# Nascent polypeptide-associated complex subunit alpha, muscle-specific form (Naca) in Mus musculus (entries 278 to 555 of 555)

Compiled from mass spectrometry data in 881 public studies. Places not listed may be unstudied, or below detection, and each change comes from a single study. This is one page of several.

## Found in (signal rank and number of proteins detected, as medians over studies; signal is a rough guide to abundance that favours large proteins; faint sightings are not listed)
• glomerular endothelial cells  rank 940 of 4000 (1 study)
• cultured hippocampal neurons  rank 1000 of 4400 (1 study)
• liver sinusoidal endothelial cells  rank 1200 of 6500 (1 study)
• motor cortex  rank 690 of 2100 (1 study)
• lung  rank 1100 of 5000 (22 studies, middle half 590 to 1200)
• MII oocytes  rank 930 of 3800 (4 studies, 280 to 2800)
• prefrontal cortex  rank 1100 of 5600 (4 studies, 390 to 2400)
• skin fibroblasts  rank 1100 of 5400 (1 study)
• lacrimal gland  rank 590 of 1500 (1 study)
• lymph node T cells  rank 1300 of 7000 (1 study)
• lung tumor  rank 1100 of 5000 (2 studies, 840 to 1400)
• EpH4 cells  rank 670 of 1800 (1 study)
• cortico-hippocampal neurons  rank 980 of 3800 (1 study)
• suprachiasmatic nucleus  rank 620 of 1500 (1 study)
• B16-F10 cells  rank 1400 of 7400 (1 study)
• bone marrow monocytes  rank 1000 of 4100 (1 study)
• forebrain  rank 1100 of 4700 (2 studies, 810 to 1400)
• blood plasma  rank 660 of 1600 (2 studies, 500 to 820)
• striatum  rank 1200 of 5100 (9 studies, middle half 820 to 1800)
• oocytes and preimplantation embryos  rank 860 of 2600 (1 study)
• spinal cord stem cell cultures  rank 1200 of 4900 (1 study)
• hypothalamus  rank 1000 of 3900 (9 studies, middle half 1000 to 1300)
• MH22a cells  rank 1300 of 6300 (1 study)
• B cells  rank 1300 of 6000 (3 studies, 1300 to 1500)
• cerebral cortex  rank 1200 of 4800 (14 studies, middle half 960 to 1600)
• nucleus pulposus  rank 1100 of 4300 (1 study)
• pulmonary artery smooth muscle cells  rank 800 of 2200 (1 study)
• liver endothelial cells  rank 1100 of 4100 (1 study)
• bone marrow inflammatory monocytes  rank 1400 of 6700 (1 study)
• ear dermis  rank 760 of 2000 (1 study)
• kidney tubules  rank 1300 of 6100 (2 studies, 1300 to 1400)
• mesangial cells  rank 1000 of 3500 (1 study)
• brain  rank 1200 of 4700 (40 studies, middle half 680 to 1700)
• glomerulus  rank 1100 of 4200 (5 studies, 440 to 2400)
• midbrain  rank 1300 of 5100 (1 study)
• lung fibroblasts  rank 1500 of 7100 (1 study)
• alveolar type 2 cells  rank 1100 of 3700 (1 study)
• lymph node fibroblastic reticular cells  rank 980 of 2800 (1 study)
• hippocampal graft (Homo sapiens with Mus musculus)  rank 1600 of 7600 (1 study)
• spinal cord  rank 1100 of 3300 (5 studies, 250 to 1400)
• corpus callosum  rank 1400 of 5100 (2 studies, 960 to 1900)
• ventral tegmental area  rank 1100 of 3200 (1 study)
• Th17 cells  rank 1400 of 4600 (2 studies, 250 to 2500)
• cone photoreceptors  rank 690 of 1100 (1 study)
• nucleus accumbens  rank 850 of 1700 (4 studies, 490 to 910)
• colon (Mus musculus with Citrobacter rodentium)  rank 1400 of 4700 (1 study)
• hematopoietic progenitor cells  rank 1700 of 6600 (1 study)
• thalamus  rank 1500 of 5200 (2 studies, 510 to 2500)
• cortical astrocytes  rank 1300 of 3900 (2 studies, 220 to 2500)
• reticulocytes  rank 980 of 2000 (1 study)
• peritoneal mast cells  rank 1500 of 4700 (1 study)
• aortic arch  rank 990 of 1900 (2 studies, 950 to 1000)
• tear fluid  rank 820 of 1300 (2 studies, 620 to 1000)
• colon epithelial cells  rank 1600 of 4700 (5 studies, 250 to 2100)
• N9 microglia  rank 1800 of 6300 (1 study)
• dentate gyrus  rank 1400 of 3800 (2 studies, 1300 to 1600)
• synovial fluid  rank 1000 of 2000 (1 study)
• preosteoclasts  rank 1800 of 5600 (1 study)
• NSC-34 cells  rank 2000 of 6300 (1 study)
• LLC cells  rank 1900 of 5500 (1 study)
• blood basophils  rank 1600 of 3700 (1 study)
• mixed forebrain culture  rank 1500 of 3300 (1 study)
• superior mesenteric artery  rank 1300 of 2400 (1 study)
• sperm  rank 1800 of 4200 (3 studies, 1500 to 1800)
• late 2-cell embryo  rank 2000 of 5200 (2 studies, 1100 to 2900)
• aortic root  rank 1400 of 2400 (1 study)
• B16 cells  rank 2100 of 5600 (1 study)
• gastric epithelial cells  rank 1900 of 4400 (1 study)
• Purkinje cells  rank 1500 of 2600 (1 study)
• prostate  rank 1600 of 3100 (2 studies, 1600 to 1700)
• colon epithelium (Mus musculus with Citrobacter rodentium)  rank 2400 of 6300 (1 study)
• cerebrospinal fluid  rank 1600 of 2500 (2 studies, 1300 to 1800)
• late 1-cell embryo  rank 2300 of 5200 (2 studies, 1500 to 3200)
• medial prefrontal cortex  rank 1600 of 2400 (1 study)
• circle of Willis  rank 2100 of 4000 (1 study)
• induced regulatory T cells  rank 2400 of 3800 (1 study)

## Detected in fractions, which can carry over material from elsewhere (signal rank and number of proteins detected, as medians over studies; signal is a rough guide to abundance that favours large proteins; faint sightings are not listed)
• triceps brachii muscle, soluble fraction  rank 15 of 720 (1 study)
• triceps brachii muscle, myofibrillar fraction  rank 17 of 460 (1 study)
• gastrocnemius muscle, soluble fraction  rank 57 of 4300 (1 study)
• heart left ventricle, soluble fraction  rank 74 of 3800 (1 study)
• C2C12 myotubes, culture medium  rank 59 of 1200 (1 study)
• frontal cortex, synaptosomes  rank 110 of 3000 (1 study)
• J774 macrophages, light membranes  rank 120 of 3100 (1 study)
• skeletal muscle, cytosol  rank 90 of 1500 (1 study)
• embryonic stem cells, nucleus  rank 190 of 5400 (2 studies, 140 to 230)
• kidney, nuclear extract  rank 220 of 7200 (1 study)
• liver, nuclear extract  rank 240 of 6500 (1 study)
• mouse embryonic fibroblasts, extracellular vesicles  rank 59 of 380 (1 study)
• embryonic stem cells, cytosol  rank 190 of 3300 (1 study)
• skeletal muscle, myofibrillar fraction  rank 110 of 1100 (1 study)
• GT1-7 cells, mitochondria  rank 200 of 3400 (1 study)
• GT1-7 cells, light organelle pellet  rank 210 of 3500 (1 study)
• bone marrow, cytoplasm  rank 310 of 7300 (1 study)
• primary myoblasts, cytoplasm  rank 230 of 3800 (1 study)
• skeletal muscle, soluble fraction  rank 220 of 3100 (1 study)
• inferior colliculus, synaptosome-enriched P2 fraction  rank 280 of 4700 (1 study)
• gonadal white adipocytes, culture medium  rank 360 of 6900 (1 study)
• iKras PDAC cells, OOPS organic phase  rank 220 of 2600 (1 study)
• RAW264.7 cells, extracellular vesicles  rank 130 of 930 (1 study)
• C2C12 cells, cytoplasm  rank 390 of 6900 (1 study)
• hippocampus, cytosol  rank 430 of 7800 (1 study)
• mesothelial cells, cytosol  rank 320 of 4200 (1 study)
• embryonic fibroblasts, cytoplasm  rank 220 of 2000 (1 study)
• blood plasma, extracellular vesicles  rank 200 of 1500 (1 study)
• cerebral cortex, cytosol  rank 460 of 8200 (1 study)
• heart, membranes  rank 320 of 3800 (2 studies, 200 to 450)
• pancreatic cancer cell lines, culture medium  rank 140 of 650 (1 study)
• heart, decellularized extracellular matrix  rank 280 of 2600 (1 study)
• embryonic stem cells, acid-extracted histones  rank 190 of 1200 (1 study)
• hippocampus, soluble fraction  rank 220 of 1500 (1 study)
• cortical neuron soma, soma  rank 440 of 5800 (1 study)
• cancer-associated fibroblasts, culture medium  rank 340 of 3400 (1 study)
• bone marrow neutrophils, neutrophil extracellular traps (Mus musculus with SFTS virus)  rank 390 of 4200 (1 study)
• cortical cultures, culture medium  rank 300 of 2500 (1 study)
• MC38 cells, culture medium  rank 260 of 1800 (1 study)
• lung, nuclear extract  rank 540 of 7400 (1 study)
• cortical cultures, culture medium (Mus musculus with Human alphaherpesvirus 1)  rank 320 of 2600 (1 study)
• E0771 LM2 cells, plasma membrane  rank 380 of 3300 (1 study)
• MH-S cells, extracellular vesicles  rank 450 of 4300 (1 study)
• embryonic tissues, ribosomes  rank 170 of 570 (1 study)
• hepatic stellate cells, cytosol  rank 400 of 3100 (1 study)
• embryonic stem cells, ribosome pellet  rank 190 of 730 (1 study)
• retina photoreceptor segments, photoreceptor segments  rank 390 of 3000 (1 study)
• primary hepatocytes, culture medium  rank 380 of 2900 (1 study)
• embryonic stem cells, ribosome-associated proteins  rank 200 of 730 (1 study)
• liver, cytoplasm  rank 600 of 6600 (1 study)
• astrocytes, culture medium  rank 440 of 3400 (1 study)
• small intestinal epithelial cells, cytosol  rank 540 of 4900 (1 study)
• bone marrow neutrophils, neutrophil extracellular traps  rank 570 of 4600 (1 study)
• Melan-a cells, culture medium  rank 250 of 850 (1 study)
• stem cells, chromatin  rank 570 of 4300 (1 study)
• liver, post-nuclear supernatant  rank 560 of 3800 (1 study)
• heart, mitochondria  rank 370 of 1700 (5 studies, 220 to 810)
• neocortex, 80S ribosomes  rank 430 of 2200 (1 study)
• liver, extracellular matrix  rank 480 of 2800 (1 study)
• skeletal muscle, insoluble fraction  rank 400 of 1800 (1 study)
• bone marrow, membranes  rank 880 of 8500 (1 study)
• embryonic fibroblasts, membranes  rank 600 of 3700 (1 study)
• embryonic stem cells, nuclear extract  rank 560 of 3200 (2 studies, 370 to 760)
• cortical neurons, membranes  rank 450 of 1900 (1 study)
• mesothelial cells, membranes  rank 830 of 6000 (1 study)
• liver, membranes  rank 640 of 3500 (1 study)
• 8661 pancreatic cancer cells, culture medium  rank 580 of 2600 (1 study)
• pancreas, soluble fraction  rank 720 of 4000 (1 study)
• iKras PDAC cells, RNA-bound proteins (OOPS interface)  rank 590 of 2600 (1 study)
• neocortex, polysomes  rank 520 of 2000 (1 study)
• T-cell blasts, exosomes  rank 700 of 3500 (1 study)
• 9091 pancreatic cancer cells, culture medium  rank 620 of 2700 (1 study)
• induced regulatory T cells, cell surface  rank 600 of 2400 (1 study)
• pancreatic cancer cells, culture medium  rank 680 of 2800 (1 study)
• retina outer nuclear layer, outer nuclear layer  rank 740 of 3200 (1 study)
• brain, nucleus  rank 760 of 3100 (1 study)
• RAW264.7 cells, phagosomes  rank 750 of 2800 (1 study)
• hippocampus, synaptic membranes  rank 830 of 2900 (1 study)
• hippocampus, synaptosomes  rank 1200 of 5600 (2 studies, 800 to 1500)
• cerebral cortex, synaptosomes  rank 1400 of 8100 (1 study)
• brain microvessels, microvascular fragments  rank 1600 of 9100 (1 study)
• small intestinal epithelial cells, membranes  rank 1400 of 6400 (1 study)
• brain endothelial cells, extracellular vesicles  rank 1400 of 4900 (1 study)
• embryonic stem cells, chromatin  rank 2300 of 7900 (1 study)

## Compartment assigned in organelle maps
• cytosol  RAW264.7 cells
• 40s ribosomal subunit  E14TG2a cells
• 40S ribosome  E14TG2a cells

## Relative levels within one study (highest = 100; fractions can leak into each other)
• liver 100, kidney 91, brain 52
• thymus 100, spleen 56, kidney 15, lung 15
• blastocyst 100, morula 62, 4-cell embryo 55, MII oocytes 52, down to 8-cell embryo 45
• muscle-tendon junction 100, skeletal muscle 93, tendon 28
• cultured microglia 100, BV-2 cells 96, microglia 44
• liver 100, kidney 77, brain 48
• skeletal muscle 100, liver 82, heart 79, kidney 61, down to lung 11
• paw skin 100, dorsal root ganglion 70, sciatic nerve 20, dorsal spinal cord 19
• fractions of 4T1 cells: 2800 g pellet 100, large extracellular vesicles 58, small extracellular vesicles 40, blebbisomes 38, down to motile vesicles 13

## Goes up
• LPS + IL-4 stimulation vs naive, in primary B cells from mouse lymph nodes, activated in culture: 2.7x (n=3)
• activated vs naive, in primary B cells from mouse lymph nodes: 2.7x (n=3)
• LPS and IL-4 (24 h) vs naive, in CD19+ B cells sorted from lymph nodes of adult C57BL/6 mice: 3.6x (n=3)
• anti-CD40 (40 h) vs naive, in B cells purified from lymph nodes of adult C57BL/6 mice: 1.6x (n=3)
• anti-CD40 + IL-4 (40 h) vs naive, in B cells purified from lymph nodes of adult C57BL/6 mice: 1.6x (n=3)
• anti-IgM (40 h) vs naive, in B cells purified from lymph nodes of adult C57BL/6 mice: 2.8x (n=3)
• anti-IgM + anti-CD40 (40 h) vs naive, in B cells purified from lymph nodes of adult C57BL/6 mice: 3.2x (n=3); this study has 2 more such comparisons
• blastocyst vs full-grown oocyte, in blastocysts from C57BL/6J female x PWK/PhJ male mice, cultured in vitro from 8-cell embryos vs full-grown oocytes of C57BL/6J female mice: 2.9x (n=2)
• Compound 27 Elovl1 inhibitor (7 days) vs vehicle, in membrane fraction of bone marrow cells from INR leukemic mice co-cultured with bone marrow endothelial cells: 1.6x (n=3)
• CD3/CD28 stimulation for 48 h vs not stimulated, Foxk1 knockout, in CD8+ T cells from wild-type mice: 1.8x (n=4)
• neonatal vs normal-hearing adult, in cochleae of male BALB/c mice vs cochleae of adult male BALB/c mice: 13x (n=3)
• serum/LIF steady state vs 2iL ground state, in mouse E14Tg2a embryonic stem cells: 1.7x (n=3)
• DEN-induced tumor vs nontumor tissue of DEN-treated mice, in mitochondria isolated from liver of adult C3H/HeJ mice: 1.6x (n=9)
• LPS plus insulin vs saline control, in lung of adult male C57BL/6 mice: 1.6x (n=3)
• 24 h activation with anti-CD3/CD28 vs resting, young mice, in naive CD4+ T cells purified from spleens of mice: 2.3x (n=3)
• valinomycin vs vehicle, in mouse NIH-3T3 fibroblasts: 1.8x (n=3)
• BB94 vs DMSO, in conditioned medium of cultured pancreatic cancer cells derived from KPCP mouse tumors: 1.5x (n=3)
• ERK inhibitor (24 h) vs DMSO, in primary myoblasts isolated from mouse gastrocnemius muscle and expanded in culture: 1.8x (n=3)
• activated (CD11a-positive) vs control (CD11a-negative) CD4+ T cells, in wild-type mice, in flow-sorted splenic CD4+ T cells from Plasmodium chabaudi-infected mice at day 6 of infection: 1.6x (n=3)
• activated (CD11a-positive) vs control (CD11a-negative) CD4+ T cells, in P2rx7 knockout mice, in flow-sorted splenic CD4+ T cells from Plasmodium chabaudi-infected mice at day 6 of infection: 1.6x (n=3)
• smooth muscle-specific LRP1 knockout vs wild type, in superior mesenteric artery of 14-week-old mice: 2.2x (n=4)
• corneal abrasion (18 h) vs basal, in Pax6+/+ mice, in tears of adult female mice: 1.7x (n=5)

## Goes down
• Myc knockout vs control, in splenic follicular B cells from mice, sorted and activated in culture with anti-IgM and IL-4 for 24 h: 1.6x (n=3)
• quizartinib (24 h) vs untreated, in mouse Ba/F3 cells expressing FLT3-ITD with the insertion in the juxtamembrane domain: 1.6x (n=4)
• 4 weeks vs 1 week of age, in brain of C57BL/6J mice: 1.7x (n=9)
• sorafenib vs DMSO, in C2C12 mouse myotubes: 2.5x (n=3)
• CRM12 C. rodentium-attached cells (6 dpi) vs uninfected, in EpCAM+ colonic epithelial cells sorted from distal colon of C57BL/6 mice: 1.5x (n=3)
• C. rodentium-attached vs non-attached cells, wild-type infection at 6 dpi, in EpCAM+ colonic epithelial cells sorted from distal colon of C57BL/6 mice: 1.5x (n=3)
• C. rodentium-attached vs non-attached cells, CRM12 infection at 6 dpi, in EpCAM+ colonic epithelial cells sorted from distal colon of C57BL/6 mice: 1.7x (n=3)
• CYLD-deficient vs wild-type, day 3 of reprogramming, in mouse embryonic fibroblasts and early iPSC colonies during reprogramming with Yamanaka factors: 1.6x (n=3)
• CYLD-deficient vs wild-type, day 4 of reprogramming, in mouse embryonic fibroblasts and early iPSC colonies during reprogramming with Yamanaka factors: 2.2x (n=3)
• 2i + LIF medium vs serum + LIF medium, in chromatin purified by SPACE from 46C mouse embryonic stem cells: 1.6x (n=2)
• day 4 neutrophils vs day 0 progenitors, control cells, in neutrophils differentiated from mouse Hoxb8 cells for 4 days vs mouse Hoxb8 cell-derived progenitors, before differentiation: 2.2x (n=3)
• osmotic stress (sucrose 450 mosm/L, 24 h) vs control medium, both Bpgm knockdown, in mouse embryonic fibroblast (MEF) cells: 1.6x (n=5)
• E15.5 vs E14, in neocortex lysate of CD-1 mice: 1.6x (n=3)
• 24 h 2D culture of primary hepatocytes vs whole liver, in primary hepatocytes isolated from liver of adult male C57BL/6NTac mice and 2D-cultured vs liver of adult male C57BL/6NTac mice: 3x (n=8)
• Ube2h conditional knockout (Vav1-Cre) vs wild type, in sorted blood reticulocytes of mice: 1.5x (n=3)
• Maea conditional knockout (Vav1-Cre) vs wild type, in sorted blood reticulocytes of mice: 1.4x (n=2)
• p300/CBP double knockout (day 5) vs wild type, in tibialis anterior skeletal muscle of adult mice: 1.4x (n=3)
• homozygous R349P desmin knock-in vs wild type, type IIa fibers, in laser-microdissected type IIa fibers of soleus and tibialis anterior muscle from mice: 2.9x (n=3)
• old vs young, in back skin of mice: 1.4x (n=4)
• 4 weeks vs 1 week of age, in spleen of C57BL/6J mice: 1.6x (n=10)

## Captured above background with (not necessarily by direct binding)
• doxycycline-induced V2 complementation vs no doxycycline, in BiCAP GFP-trap pull-downs of FAM134B1-Venus fragment complexes from C2C12 myotubes: 2.6x (n=4)
• FAM134B1/FAM134B2 complex pull-down vs uninduced control, in BiCAP GFP-trap pull-downs of FAM134B1-Venus fragment complexes from C2C12 myotubes: 2.5x (n=4)
• Camk2a-TurboID neuron pull-down vs no-TurboID control pull-down, in streptavidin pull-downs from cortex of adult mice: 12x (n=3)
• BirA*-Roquin-1 pull-down vs BirA* alone, in streptavidin pull-downs of BirA*-fusion proximity labeling in mouse embryonic fibroblasts (MEFs): 2.6x (n=4)
• wild-type Morc3-3xFLAG rescue pull-down vs untagged control pull-down, in anti-FLAG pull-downs from crosslinked chromatin of mouse embryonic stem cells: quantified only in Morc3 wt rescue (n=3)
• hydroxylamine-treated vs no-hydroxylamine control, untreated cells, in acyl-biotin exchange pull-downs from immortalized mouse bone marrow-derived macrophages: 2.6x (n=3)
• anti-ARGLU1 pull-down vs IgG, both dexamethasone-treated, in RIME antibody pull-downs from mouse Neuro-2a cells: 15x (n=2)
• neurofascin-155-TurboID proximity labelling vs no-TurboID control, in streptavidin pull-downs from sternocleidomastoid muscle of biotin-injected mice: 27x (n=2)

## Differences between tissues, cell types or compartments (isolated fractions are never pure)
• MoVes vs small EVs, in extracellular vesicles from mouse 4T1 breast cancer cells: 2.7x lower (n=3)
• MoVes vs large EVs, in extracellular vesicles from mouse 4T1 breast cancer cells: 5.2x lower (n=3)
• isolated brain endothelial cells vs full brain tissue, in Mus musculus: 2.4x higher (n=4)
• cerebellum vs hippocampus, males, in Mus musculus synaptic membranes: 3.5x lower (n=4)
• dorsal spinal cord vs dorsal root ganglia, in Mus musculus: 3.3x lower (n=6)
• kidney vs brain, in Mus musculus: 1.7x higher (n=2)
• kidney vs brain, in Mus musculus: 1.6x higher (n=2)
• liver vs brain, in Mus musculus: 1.9x higher (n=2)
• liver vs brain, in Mus musculus: 2.1x higher (n=2)
• lung vs liver, ZT7, in Mus musculus nuclear extract: 2.1x lower (n=3)
• sorted mast cells vs total peritoneal exudate cells, in Mus musculus: 2.9x lower (n=6)
• preCFU-E vs preMegE, both wild type, in Mus musculus: 1.5x higher (n=3)
• outer nuclear layer vs photoreceptor segments, in control mice, in Mus musculus: 2.4x lower (n=6)
• right atrium vs right ventricle, in heart tissue of mice: 1.6x lower (n=3)
• type IIb vs type I fibers, in myosin-heavy-chain-immunolabeled, laser-microdissected skeletal muscle fibers from soleus and tibialis anterior of wild-type mice: 4.2x lower (n=15)
• type IIx vs type I fibers, in myosin-heavy-chain-immunolabeled, laser-microdissected skeletal muscle fibers from soleus and tibialis anterior of wild-type mice: 1.6x lower (n=13)
• type IIx vs type IIb fibers, in myosin-heavy-chain-immunolabeled, laser-microdissected skeletal muscle fibers from soleus and tibialis anterior of wild-type mice: 2.5x higher (n=13)
• TIS vs parental cell lysate, in Mus musculus T-cell blasts: 7.2x lower (n=3)
• exosomes vs parental cell lysate, in Mus musculus T-cell blasts: 31x lower (n=3)
• TIS vs parental cell lysate, in Mus musculus T-cell blasts: 38x lower (n=3)
• exosomes vs parental cell lysate, in Mus musculus T-cell blasts: 2.2x lower (n=3)
• tendon vs central muscle, in soleus muscle of mice, dissected into parts: 3.3x lower (n=4)
• tendon vs muscle-tendon junction, in soleus muscle of mice, dissected into parts: 3.7x lower (n=4)

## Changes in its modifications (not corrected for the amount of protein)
• K2072 ubiquitylation (GlyGly on lysine) (P70670): MuRF1 overexpression vs empty vector control, in tibialis anterior muscle of adult C57BL/6 mice electroporated with plasmid: 1.8x higher (n=4)
• S1074 phosphorylation (P70670): ErbB2 knock-in with ERRα knockout vs wild type, in hearts of 15-week-old male FVB mice: 13x lower (n=5)
• S1078 phosphorylation (P70670): ErbB2 knock-in with ERRα knockout vs wild type, in hearts of 15-week-old male FVB mice: 15x lower (n=5)
• S1174 phosphorylation (P70670): compound 258 (30 min) vs vehicle (30 min), in muscle bundles of mice: 2.8x lower (n=5)
• S1177 phosphorylation (P70670): 450 mOsm/l medium vs 350 mOsm/l control, both at 37 °C, in quiescent primary lung fibroblasts from mice, grown to confluence in culture: 1.6x lower (n=2)
• S1177 phosphorylation (P70670): 32 °C vs 37 °C, both in 350 mOsm/l medium, in quiescent primary lung fibroblasts from mice, grown to confluence in culture: 1.9x higher (n=2)
• S1282 phosphorylation (P70670): enalapril and metoprolol vs saline, in sham-operated mice, in left ventricle tissue of adult mice: 3.4x higher (n=6)
• S1282 phosphorylation (P70670): compound 258 (2 h) vs vehicle (2 h), in muscle bundles of mice: 2.3x lower (n=5)
• S1282 phosphorylation (P70670): compound 258 (30 min) vs vehicle (30 min), in muscle bundles of mice: 2.5x lower (n=5)
• S1285 phosphorylation (P70670): ErbB2 knock-in with ERRα knockout vs wild type, in hearts of 15-week-old male FVB mice: quantified only in KI:KO (n=5)
• S1285 phosphorylation (P70670): 450 mOsm/l medium vs 350 mOsm/l control, both at 37 °C, in quiescent primary lung fibroblasts from mice, grown to confluence in culture: 1.4x lower (n=2)
• S1285 phosphorylation (P70670): 32 °C vs 37 °C, both in 350 mOsm/l medium, in quiescent primary lung fibroblasts from mice, grown to confluence in culture: 1.7x higher (n=2)
• S1285 phosphorylation (P70670): compound 258 (2 h) vs vehicle (2 h), in muscle bundles of mice: 1.7x lower (n=5)
• S1303 phosphorylation (P70670): compound 258 (2 h) vs vehicle (2 h), in muscle bundles of mice: 2.1x lower (n=5)
• S1382 phosphorylation (P70670): compound 258 (2 h) vs vehicle (2 h), in muscle bundles of mice: 2.1x lower (n=5)
• S1423 phosphorylation (P70670): ErbB2 knock-in with ERRα knockout vs wild type, in hearts of 15-week-old male FVB mice: quantified only in KI:KO (n=5)
• S1489 phosphorylation (P70670): compound 258 (2 h) vs vehicle (2 h), in muscle bundles of mice: 2.2x lower (n=5)
• S1492 phosphorylation (P70670): 32 °C vs 37 °C, both in 350 mOsm/l medium, in quiescent primary lung fibroblasts from mice, grown to confluence in culture: 2.1x higher (n=2)
• S1579 phosphorylation (P70670): ErbB2 knock-in with ERRα knockout vs wild type, in hearts of 15-week-old male FVB mice: 5.6x higher (n=5)
• S1579 phosphorylation (P70670): compound 258 (30 min) vs vehicle (30 min), in muscle bundles of mice: 1.6x lower (n=5)
• S1583 phosphorylation (P70670): enalapril and metoprolol vs saline, in sham-operated mice, in left ventricle tissue of adult mice: 1.7x higher (n=6)
• S2138 phosphorylation (P70670): EPO vs untreated, wild-type JAK2, in mouse Ba/F3 pro-B cells expressing JAK2: 1.6x lower (n=4)
• S2138 phosphorylation (P70670): Ybx1 shRNA knockdown vs non-targeting shRNA, in mouse Ba/F3 pro-B cells expressing JAK2 V617F: 1.7x higher (n=4)
• S249 phosphorylation (P70670): TrkC D240A;D242A knock-in vs wild type, in cortex of 4-6 week-old mice: 1.5x higher (n=4)
• S257 phosphorylation (P70670): 32 °C vs 37 °C, both in 350 mOsm/l medium, in quiescent primary lung fibroblasts from mice, grown to confluence in culture: 3.1x higher (n=2)
• S442 phosphorylation (P70670): enalapril and metoprolol vs saline, in sham-operated mice, in left ventricle tissue of adult mice: 2.1x lower (n=6)
• S524 phosphorylation (P70670): enalapril and metoprolol vs saline, in sham-operated mice, in left ventricle tissue of adult mice: 3.6x lower (n=6)
• S765 phosphorylation (P70670): 32 °C vs 37 °C, both in 350 mOsm/l medium, in quiescent primary lung fibroblasts from mice, grown to confluence in culture: 1.6x higher (n=2)
• T159 phosphorylation (Q60817): hepatocyte Lkb1 knockout vs wild type, fasted, in liver of adult male fasted mice with inducible hepatocyte-specific Lkb1 deletion or Cre-negative Lkb1 flox littermate controls: quantified only in Lkb1 KO fasted (n=4)
• T159 phosphorylation (Q60817): day 3 vs day 1 after plating, Erk1 R84S, in mouse NIH3T3 cell clones stably expressing human Erk1: 2.6x higher (n=3)
• T2131 phosphorylation (P70670): JAK2 V617F vs wild-type JAK2, both untreated, in mouse Ba/F3 pro-B cells expressing JAK2: 2.4x higher (n=4)
• T2131 phosphorylation (P70670): Ybx1 shRNA knockdown vs non-targeting shRNA, in mouse Ba/F3 pro-B cells expressing JAK2 V617F: 1.6x higher (n=4)
• T590 phosphorylation (P70670): ErbB2 knock-in with ERRα knockout vs wild type, in hearts of 15-week-old male FVB mice: 2.8x lower (n=5)